## [Pyruvate dehydrogenase [acetyl-transferring]]-phosphatase 2, mitochondrial (PDP2), Homo sapiens [Q9P2J9]

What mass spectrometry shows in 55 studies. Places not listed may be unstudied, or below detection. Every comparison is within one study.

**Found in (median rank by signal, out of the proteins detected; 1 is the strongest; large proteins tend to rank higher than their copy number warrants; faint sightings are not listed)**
intestinal organoid monolayers (Homo sapiens with microbial community) — no. 3200 of 6300 (1 study)
blastocyst — no. 3400 of 5800 (1 study)
A2780 cells — no. 3900 of 7600 (2 studies, 2800 to 5000)
SW620 cells — no. 4000 of 6800 (1 study)
pluripotent stem cells — no. 3800 of 5600 (1 study)
KM12L4a cells — no. 3800 of 5600 (1 study)
LS180 cells — no. 5300 of 11000 (1 study)
Huh7 cells (Homo sapiens with SARS coronavirus) — no. 4200 of 6500 (1 study)
induced pluripotent stem cells — no. 4800 of 8000 (7 studies, 3600 to 6600)
Huh7 cells — no. 4500 of 6500 (1 study)
colon goblet cells — no. 4600 of 6800 (1 study)
LNCaP AI cells — no. 4600 of 6700 (1 study)
colon organoids — no. 4900 of 7500 (1 study)
HepG2 cells — no. 5300 of 7900 (4 studies, 3400 to 5400)
Flp-In T-REx 293 cells — no. 5500 of 8300 (1 study)
prostate cancer cells — no. 6000 of 9600 (1 study)
HEK293T cells — no. 5500 of 7800 (3 studies, 4500 to 6800)
SH-SY5Y cells — no. 6000 of 8700 (1 study)
HEK293 cells — no. 6000 of 8700 (3 studies, 5100 to 7500)
HCT116 cells — no. 6800 of 11000 (1 study)
T-REx-293 cells — no. 6200 of 8900 (1 study)
lymphoma cell lines — no. 6300 of 9100 (1 study)
embryoid bodies — no. 6600 of 9500 (1 study)
iPSC-derived cardiomyocytes — no. 7300 of 11000 (1 study)

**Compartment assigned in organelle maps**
mitochondrial matrix — HCC827 cells, NCI-H322 cells, U251 cells

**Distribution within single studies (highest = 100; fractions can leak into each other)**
biliary tract cancer cell lines 100, endometrium cancer cell lines 90, soft tissue cancer cell lines 86, large intestine cancer cell lines 73, down to stomach cancer cell lines 37

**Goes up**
differentiated epithelial cells of human colon organoids grown in vitro vs stem cells of human colon organoids grown in vitro | differentiated cells vs stem cells | 1.7× (n=3)
adipocytes differentiated in culture from stromal vascular fraction cells of human subcutaneous adipose tissue | rosiglitazone vs solvent control | quantified only in rosiglitazone (n=7)
human HEK293T cells | TIMMDC1 knockout vs wild type | 1.6× (n=3)
human LNCaP prostate cancer cells vs human RWPE-1 benign prostate epithelial cells | LNCaP prostate cancer cells vs benign RWPE-1 cells, both in MEM | 2.3× (n=3)
human pancreatic ductal adenocarcinoma cells | JWJ-01-306 (5 days) vs DMSO | 1.9× (n=3)
human pancreatic ductal adenocarcinoma cells | sotorasib plus JWJ-01-306 vs sotorasib alone (5 days) | 2.4× (n=3)
human PaTu-8988T pancreatic cancer cells | 5 uM brequinar (24 h) vs DMSO | 1.4× (n=3)
in vitro differentiated human SGBS adipocytes | rosiglitazone vs DMSO (4 days) | 1.7× (n=4)
in vitro differentiated human SGBS adipocytes | 10 µM TBBPS vs DMSO (4 days) | 1.8× (n=4)
in vitro differentiated human SGBS adipocytes | 10 µM TCBPS vs DMSO (4 days) | 1.7× (n=4)
in vitro differentiated human SGBS adipocytes | rosiglitazone vs DMSO (8 days) | 1.6× (n=3)
in vitro differentiated human SGBS adipocytes | 10 µM TBBPS vs DMSO (8 days) | 1.6× (n=4)

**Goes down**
10-week cortical organoids differentiated from human induced pluripotent stem cells vs human induced pluripotent stem cells (UCLiOO017-A-1 line) | cortical organoids (IDMA medium) vs undifferentiated iPSCs | quantified only in iPSC (n=3)
embryoid bodies differentiated from human hi12 iPSCs vs human hi12 induced pluripotent stem cells | embryoid bodies vs iPSCs | 2.3× (n=3)
embryoid bodies differentiated from human H9 embryonic stem cells vs human H9 embryonic stem cells | embryoid body differentiation vs undifferentiated stem cells | 1.4× (n=3)
embryoid bodies differentiated from human HS980 embryonic stem cells vs human HS980 embryonic stem cells | embryoid body differentiation vs undifferentiated stem cells | 1.3× (n=3)
human HAP1 wild-type cells | IFNγ vs untreated | 1.8× (n=3)
mitochondria isolated from human HEK293 cells | MG132 vs untreated, in wild type | 1.9× (n=3)
human HEK cells with inducible His-tagged SPG7 | doxycycline-induced SPG7 E409Q vs uninduced (DMSO) | 1.9× (n=5)
human HEK293T cells | MLN4924 (2 µM, 24 h) vs DMSO | 1.6× (n=3)
human HL-60 acute myeloid leukemia cells | venetoclax-azacitidine resistant subline vs parental | quantified only in parental (n=4)
induced hepatocytes differentiated from human iPSCs in culture vs human induced pluripotent stem cells | induced hepatocytes vs iPSCs, both control | quantified only in iPSC control (n=5)
human hiPSC-derived Ngn2-induced neurons vs human hiPSCs | Ngn2-induced neurons (18 days) vs hiPSCs | quantified only in hiPSC (n=2)
H9 human embryonic stem cells differentiating into induced neurons by NGN2 induction | day 2 vs day 0 of neuronal differentiation | 1.3× (n=2)
H9 human embryonic stem cells differentiating into induced neurons by NGN2 induction | day 4 vs day 0 of neuronal differentiation | 4.1× (n=2)
H9 human embryonic stem cells differentiating into induced neurons by NGN2 induction | day 6 vs day 0 of neuronal differentiation | 4.5× (n=2)
H9 human embryonic stem cells differentiating into induced neurons by NGN2 induction | day 8 vs day 0 of neuronal differentiation | 3.3× (n=2); this study has 2 more such comparisons
human iPSC-derived cells carrying doxycycline-inducible NGN2, cultured feeder-free | day 7 of neuronal induction vs undifferentiated iPSCs | 2.1× (n=3)
human iPSC-derived cells carrying doxycycline-inducible NGN2, cultured feeder-free | day 14 of neuronal induction vs undifferentiated iPSCs | 1.8× (n=3)
human induced pluripotent stem cells differentiated into keratinocytes in culture | day 17 of differentiation vs day 0 | 2.2× (n=5)
human KOLF2.1J iPSCs differentiated into neurons in culture | day 3 of neuronal differentiation vs undifferentiated iPSCs | 1.9× (n=5)
human KOLF2.1J iPSCs differentiated into neurons in culture | day 7 of neuronal differentiation vs undifferentiated iPSCs | 3.3× (n=5)
human KOLF2.1J iPSCs differentiated into neurons in culture | day 10 of neuronal differentiation vs undifferentiated iPSCs | 3× (n=5)
human KOLF2.1J iPSCs differentiated into neurons in culture | day 14 of neuronal differentiation vs undifferentiated iPSCs | 3.9× (n=5); this study has 2 more such comparisons
human NCI-H1944 lung adenocarcinoma cells | IFN-γ (24 h) vs no IFN-γ, both with PTP4A1 siRNA | 1.6× (n=3)
human NCI-H1944 lung adenocarcinoma cells | IFN-γ (48 h) vs no IFN-γ, both with PTP4A1 siRNA | 1.4× (n=3)
human PANC-1 pancreatic cancer cells | PRLX-93936 (500 nM, 10 h) vs DMSO | 1.6× (n=3)
human PaTu-8902 pancreatic cancer cells | 500 nM brequinar (7 days) vs DMSO | 1.5× (n=3)
human PaTu-8902 pancreatic cancer cells | 5 uM brequinar (7 days) vs DMSO | 2× (n=3)
in vitro differentiated human SGBS adipocytes | 10 µM TBBPA vs DMSO (8 days) | 1.9× (n=4)
human SH-SY5Y neuroblastoma cells | differentiated vs undifferentiated, wild type | 5.4× (n=3)
human SW1222 colorectal cancer cells | acidic pH 6.4 vs pH 7.4, both in hypoxia | 1.9× (n=3)

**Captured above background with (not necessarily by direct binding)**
antibody-guided proximity-labeling pull-downs from human HEK293T cells | anti-SSBP1 antibody vs control IgG | quantified only in SSBP1 antibody (n=3)

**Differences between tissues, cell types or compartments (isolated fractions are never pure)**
Homo sapiens CD4+ T cells | nucleus vs cytosol, resting cells | 6.6× higher (n=3)
Homo sapiens CD4+ T cells | membrane/organelle fraction vs cytosol, resting cells | 3.1× higher (n=3)